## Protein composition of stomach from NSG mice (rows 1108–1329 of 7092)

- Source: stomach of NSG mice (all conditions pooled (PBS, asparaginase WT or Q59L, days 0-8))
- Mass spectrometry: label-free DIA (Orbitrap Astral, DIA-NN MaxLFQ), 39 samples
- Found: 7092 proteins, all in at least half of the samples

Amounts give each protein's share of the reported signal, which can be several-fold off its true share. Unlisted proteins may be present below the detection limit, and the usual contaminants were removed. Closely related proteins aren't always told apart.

| Gene | Protein | Share (%) |
| --- | --- | --- |
| Prps2 | Ribose-phosphate pyrophosphokinase 2 | 0.015 |
| Lman1 | Protein ERGIC-53 | 0.015 |
| Lama5 | Laminin subunit alpha-5 | 0.015 |
| Cntn6 | Contactin-6 | 0.014 |
| Col18a1 | Collagen alpha-1(XVIII) chain | 0.014 |
| Psmd1 | 26S proteasome non-ATPase regulatory subunit 1 | 0.014 |
| Tpd52 | Tumor protein D52 | 0.014 |
| Gspt1 | Eukaryotic peptide chain release factor GTP-binding subunit ERF3A | 0.014 |
| Cyfip1 | Cytoplasmic FMR1-interacting protein 1 | 0.014 |
| Sntb1 | Beta-1-syntrophin | 0.014 |
| Exoc5 | Exocyst complex component 5 | 0.014 |
| Ppid | Peptidyl-prolyl cis-trans isomerase D | 0.014 |
| Kgd4 | Alpha-ketoglutarate dehydrogenase component 4 | 0.014 |
| Arpc1a | Actin-related protein 2/3 complex subunit 1A | 0.014 |
| Emilin1 | EMILIN-1 | 0.014 |
| Abce1 | ATP-binding cassette sub-family E member 1 | 0.014 |
| Spcs2 | Signal peptidase complex subunit 2 | 0.014 |
| Ppm1b | Protein phosphatase 1B | 0.014 |
| Serpinb5 | Serpin B5 | 0.014 |
| Nap1l4 | Nucleosome assembly protein 1-like 4 | 0.014 |
| Tm9sf1 | Transmembrane 9 superfamily member 1 | 0.014 |
| Ddx19a | ATP-dependent RNA helicase DDX19A | 0.014 |
| Fis1 | Mitochondrial fission 1 protein | 0.014 |
| Akr1b1 | Aldo-keto reductase family 1 member B1 | 0.014 |
| Prph | Peripherin | 0.014 |
| Pgp | Glycerol-3-phosphate phosphatase | 0.014 |
| Aimp1 | Aminoacyl tRNA synthase complex-interacting multifunctional protein 1 | 0.014 |
| Arfip1 | Arfaptin-1 | 0.014 |
| Ap2b1 | AP-2 complex subunit beta | 0.014 |
| Itih5 | Inter-alpha-trypsin inhibitor heavy chain H5 | 0.014 |
| Isoc1 | Isochorismatase domain-containing protein 1 | 0.014 |
| Cpa3 | Mast cell carboxypeptidase A | 0.014 |
| Prkaca | cAMP-dependent protein kinase catalytic subunit alpha | 0.014 |
| Otub1 | Ubiquitin thioesterase OTUB1 | 0.014 |
| Arg2 | Arginase-2, mitochondrial | 0.014 |
| Ndufs5 | NADH dehydrogenase [ubiquinone] iron-sulfur protein 5 | 0.014 |
| Eif3d | Eukaryotic translation initiation factor 3 subunit D | 0.014 |
| Ces1c | Carboxylesterase 1C | 0.014 |
| Ap2m1 | AP-2 complex subunit mu | 0.014 |
| Opa1 | Dynamin-like GTPase OPA1, mitochondrial | 0.014 |
| Dnajc25 | DnaJ homolog subfamily C member 25 | 0.014 |
| Ap1s1 | AP-1 complex subunit sigma-1A | 0.014 |
| Cbx3 | Chromobox protein homolog 3 | 0.014 |
| Thop1 | Thimet oligopeptidase | 0.014 |
| Rttn | Rotatin | 0.014 |
| Rpl32 | Large ribosomal subunit protein eL32 | 0.014 |
| Gphn | Gephyrin | 0.014 |
| Gstz1 | Maleylacetoacetate isomerase | 0.014 |
| Prxl2a | Peroxiredoxin-like 2A | 0.014 |
| Bzw1 | eIF5-mimic protein 2 | 0.014 |
| Rps20 | Small ribosomal subunit protein uS10 | 0.014 |
| Snrpg | Small nuclear ribonucleoprotein G | 0.014 |
| Rab27a | Ras-related protein Rab-27A | 0.014 |
| Gmps | GMP synthase [glutamine-hydrolyzing] | 0.014 |
| Ipo5 | Importin-5 | 0.014 |
| Vtn | Vitronectin | 0.014 |
| Pfn2 | Profilin-2 | 0.014 |
| Acy1 | Aminoacylase-1 | 0.014 |
| Akr1b10 | aldose reductase | 0.014 |
| Fam3d | Protein FAM3D | 0.014 |
| Qars1 | Glutamine--tRNA ligase | 0.014 |
| Gltp | Glycolipid transfer protein | 0.014 |
| Tpp1 | Tripeptidyl-peptidase 1 | 0.014 |
| Pde12 | 2',5'-phosphodiesterase 12 | 0.014 |
| Fmo2 | Dimethylaniline monooxygenase [N-oxide-forming] 2 | 0.014 |
| Erh | Enhancer of rudimentary homolog | 0.014 |
| Esyt1 | Extended synaptotagmin-1 | 0.013 |
| Eif3g | Eukaryotic translation initiation factor 3 subunit G | 0.013 |
| Sdhc | Succinate dehydrogenase cytochrome b560 subunit, mitochondrial | 0.013 |
| Dnajb11 | DnaJ homolog subfamily B member 11 | 0.013 |
| Gpd1 | Glycerol-3-phosphate dehydrogenase [NAD(+)], cytoplasmic | 0.013 |
| Gclc | Glutamate--cysteine ligase catalytic subunit | 0.013 |
| Aldh3b1 | Aldehyde dehydrogenase family 3 member B1 | 0.013 |
| Atp2b1 | Plasma membrane calcium-transporting ATPase 1 | 0.013 |
| Ddx6 | Probable ATP-dependent RNA helicase DDX6 | 0.013 |
| Znf207 | BUB3-interacting and GLEBS motif-containing protein ZNF207 | 0.013 |
| Psmc1 | 26S proteasome regulatory subunit 4 | 0.013 |
| Ssb | Lupus La protein homolog | 0.013 |
| Cyth2 | Cytohesin-2 | 0.013 |
| Prpf8 | Pre-mRNA-processing-splicing factor 8 | 0.013 |
| Vars1 | Valine--tRNA ligase | 0.013 |
| Eif3h | Eukaryotic translation initiation factor 3 subunit H | 0.013 |
| Pld3 | 5'-3' exonuclease PLD3 | 0.013 |
| Pak2 | Serine/threonine-protein kinase PAK 2 | 0.013 |
| L2hgdh | L-2-hydroxyglutarate dehydrogenase, mitochondrial | 0.013 |
| Eif4a3 | Eukaryotic initiation factor 4A-III | 0.013 |
| Bpifa2 | BPI fold-containing family A member 2 | 0.013 |
| Exoc2 | Exocyst complex component 2 | 0.013 |
| Rif1 | Telomere-associated protein RIF1 | 0.013 |
| Acsf2 | Medium-chain acyl-CoA ligase ACSF2, mitochondrial | 0.013 |
| Hnrnpa0 | Heterogeneous nuclear ribonucleoprotein A0 | 0.013 |
| Blmh | Bleomycin hydrolase | 0.013 |
| Acot7 | Cytosolic acyl coenzyme A thioester hydrolase | 0.013 |
| Ranbp1 | Ran-specific GTPase-activating protein | 0.013 |
| Pdhx | Pyruvate dehydrogenase protein X component, mitochondrial | 0.013 |
| Sytl4 | Synaptotagmin-like protein 4 | 0.013 |
| Chdh | Choline dehydrogenase, mitochondrial | 0.013 |
| Dcps | m7GpppX diphosphatase | 0.013 |
| Hdgfl3 | Hepatoma-derived growth factor-related protein 3 | 0.013 |
| Ergic1 | Endoplasmic reticulum-Golgi intermediate compartment protein 1 | 0.013 |
| Gsdmd | Gasdermin-D | 0.013 |
| Scpep1 | Retinoid-inducible serine carboxypeptidase | 0.013 |
| Q91V76 | Ester hydrolase C11orf54 homolog | 0.013 |
| Pdxdc1 | Pyridoxal-dependent decarboxylase domain-containing protein 1 | 0.013 |
| Svil | Supervillin | 0.013 |
| Fam136a | Protein FAM136A | 0.013 |
| Gnai2 | Guanine nucleotide-binding protein G(i) subunit alpha-2 | 0.013 |
| Vwa5a | von Willebrand factor A domain-containing protein 5A | 0.013 |
| Nap1l1 | Nucleosome assembly protein 1-like 1 | 0.013 |
| Tes | Testin | 0.013 |
| Psmd7 | 26S proteasome non-ATPase regulatory subunit 7 | 0.013 |
| Dbn1 | Drebrin | 0.013 |
| Srsf7 | Serine/arginine-rich splicing factor 7 | 0.013 |
| Gcdh | Glutaryl-CoA dehydrogenase, mitochondrial | 0.013 |
| Hspb6 | Heat shock protein beta-6 | 0.013 |
| Kyat1 | Kynurenine--oxoglutarate transaminase 1 | 0.013 |
| Prkcd | Protein kinase C delta type | 0.013 |
| Csde1 | Cold shock domain-containing protein E1 | 0.013 |
| Get3 | ATPase GET3 | 0.013 |
| Gars1 | Glycine--tRNA ligase | 0.013 |
| Galm | Galactose mutarotase | 0.013 |
| Armc10 | Armadillo repeat-containing protein 10 | 0.013 |
| Lamp2 | Lysosome-associated membrane glycoprotein 2 | 0.013 |
| Adsl | Adenylosuccinate lyase | 0.013 |
| Mapk3 | Mitogen-activated protein kinase 3 | 0.013 |
| Tomm40 | Mitochondrial import receptor subunit TOM40 homolog | 0.013 |
| Ahcyl2 | Putative adenosylhomocysteinase 3 | 0.013 |
| Psmd13 | 26S proteasome non-ATPase regulatory subunit 13 | 0.013 |
| Plpbp | Pyridoxal phosphate homeostasis protein | 0.013 |
| Fbln1 | Fibulin-1 | 0.013 |
| Letm1 | Mitochondrial proton/calcium exchanger protein | 0.013 |
| Srm | Spermidine synthase | 0.013 |
| Eps8l2 | Epidermal growth factor receptor kinase substrate 8-like protein 2 | 0.013 |
| Sdr39u1 | Epimerase family protein SDR39U1 | 0.013 |
| Hnrnph2 | Heterogeneous nuclear ribonucleoprotein H2 | 0.013 |
| Ddah2 | Putative hydrolase DDAH2 | 0.013 |
| Slc25a10 | Mitochondrial dicarboxylate carrier | 0.013 |
| Psmd12 | 26S proteasome non-ATPase regulatory subunit 12 | 0.012 |
| Fetub | Fetuin-B | 0.012 |
| Xdh | Xanthine dehydrogenase/oxidase | 0.012 |
| Cul4a | Cullin-4A | 0.012 |
| Nop58 | Nucleolar protein 58 | 0.012 |
| Snx9 | Sorting nexin-9 | 0.012 |
| Mgst3 | Glutathione S-transferase 3, mitochondrial | 0.012 |
| Dctn1 | Dynactin subunit 1 | 0.012 |
| Ermp1 | Endoplasmic reticulum metallopeptidase 1 | 0.012 |
| Ndufs6 | NADH dehydrogenase [ubiquinone] iron-sulfur protein 6, mitochondrial | 0.012 |
| Utrn | Utrophin | 0.012 |
| Umps | Uridine 5'-monophosphate synthase | 0.012 |
| Crk | Adapter molecule crk | 0.012 |
| Rida | 2-iminobutanoate/2-iminopropanoate deaminase | 0.012 |
| Dhrs1 | Dehydrogenase/reductase SDR family member 1 | 0.012 |
| Pcyox1 | Prenylcysteine oxidase 1 | 0.012 |
| Cmbl | Carboxymethylenebutenolidase homolog | 0.012 |
| Macroh2a2 | Core histone macro-H2A.2 | 0.012 |
| Cacna2d1 | Voltage-dependent calcium channel subunit alpha-2/delta-1 | 0.012 |
| Asah1 | Acid ceramidase | 0.012 |
| Dbnl | Drebrin-like protein | 0.012 |
| Aldh1b1 | Aldehyde dehydrogenase X, mitochondrial | 0.012 |
| Comt | Catechol O-methyltransferase | 0.012 |
| Gsdma2 | Gasdermin-A2 | 0.012 |
| Ube2m | NEDD8-conjugating enzyme Ubc12 | 0.012 |
| Loxl1 | Lysyl oxidase homolog 1 | 0.012 |
| Cdc37 | Hsp90 co-chaperone Cdc37 | 0.012 |
| Pmfbp1 | Polyamine-modulated factor 1-binding protein 1 | 0.012 |
| Ilf2 | Interleukin enhancer-binding factor 2 | 0.012 |
| Lama2 | Laminin subunit alpha-2 | 0.012 |
| Cryab | Alpha-crystallin B chain | 0.012 |
| Emd | Emerin | 0.012 |
| Preb | Guanine nucleotide-exchange factor SEC12 | 0.012 |
| Timm44 | Mitochondrial import inner membrane translocase subunit TIM44 | 0.012 |
| Spink5 | Serine peptidase inhibitor, Kazal type 5 | 0.012 |
| Xpnpep1 | Xaa-Pro aminopeptidase 1 | 0.012 |
| Park7 | Parkinson disease protein 7 homolog | 0.012 |
| Gba1 | Lysosomal acid glucosylceramidase | 0.012 |
| Manf | Mesencephalic astrocyte-derived neurotrophic factor | 0.012 |
| Strap | Serine-threonine kinase receptor-associated protein | 0.012 |
| Tsc22d4 | TSC22 domain family protein 4 | 0.012 |
| Psmd5 | 26S proteasome non-ATPase regulatory subunit 5 | 0.012 |
| Acyp2 | Acylphosphatase-2 | 0.012 |
| Alg5 | Dolichyl-phosphate beta-glucosyltransferase | 0.012 |
| Itih1 | Inter-alpha-trypsin inhibitor heavy chain H1 | 0.012 |
| Mcu | Calcium uniporter protein, mitochondrial | 0.012 |
| Kpna3 | Importin subunit alpha-4 | 0.012 |
| Cpsf6 | Cleavage and polyadenylation specificity factor subunit 6 | 0.012 |
| Fam3b | Protein FAM3B | 0.012 |
| Sh3gl1 | Endophilin-A2 | 0.012 |
| Adh5 | Alcohol dehydrogenase class-3 | 0.012 |
| Mapk14 | Mitogen-activated protein kinase 14 | 0.012 |
| Slc25a24 | Mitochondrial adenyl nucleotide antiporter SLC25A24 | 0.012 |
| Adam10 | Disintegrin and metalloproteinase domain-containing protein 10 | 0.012 |
| Rab25 | Ras-related protein Rab-25 | 0.012 |
| Hid1 | Protein HID1 | 0.012 |
| Adk | Adenosine kinase | 0.012 |
| Pfas | Phosphoribosylformylglycinamidine synthase | 0.012 |
| Pgrmc2 | Membrane-associated progesterone receptor component 2 | 0.012 |
| Pafah1b2 | Platelet-activating factor acetylhydrolase IB subunit alpha2 | 0.012 |
| Apmap | Adipocyte plasma membrane-associated protein | 0.012 |
| Hsd17b8 | (3R)-3-hydroxyacyl-CoA dehydrogenase | 0.012 |
| Chmp2b | Charged multivesicular body protein 2b | 0.012 |
| Vps25 | Vacuolar protein-sorting-associated protein 25 | 0.012 |
| Ddx1 | ATP-dependent RNA helicase DDX1 | 0.012 |
| Eif5b | Eukaryotic translation initiation factor 5B | 0.012 |
| Tmod3 | Tropomodulin-3 | 0.012 |
| Cd44 | CD44 antigen | 0.012 |
| Lypla1 | Acyl-protein thioesterase 1 | 0.012 |
| Atp2a3 | Sarcoplasmic/endoplasmic reticulum calcium ATPase 3 | 0.012 |
| Atad3a | ATPase family AAA domain-containing protein 3A | 0.012 |
| Far1 | Fatty acyl-CoA reductase 1 | 0.012 |
| Slc33a1 | Acetyl-coenzyme A transporter 1 | 0.012 |
| Eftud2 | 116 kDa U5 small nuclear ribonucleoprotein component | 0.012 |
| Tmed5 | Transmembrane emp24 domain-containing protein 5 | 0.012 |
| Pdcd5 | Programmed cell death protein 5 | 0.011 |
| Mob1b/Mob1a | MOB kinase activator 1B | 0.011 |
| Pcyt1a | Choline-phosphate cytidylyltransferase A | 0.011 |
| Pnpo | Pyridoxine-5'-phosphate oxidase | 0.011 |
| Tnpo1 | Transportin-1 | 0.011 |
| Fn3krp | Ketosamine-3-kinase | 0.011 |
| Uchl1 | Ubiquitin carboxyl-terminal hydrolase isozyme L1 | 0.011 |
| Dlg1 | Disks large homolog 1 | 0.011 |
| Snu13 | NHP2-like protein 1 | 0.011 |
| Glod5 | Glyoxalase domain-containing protein 5 | 0.011 |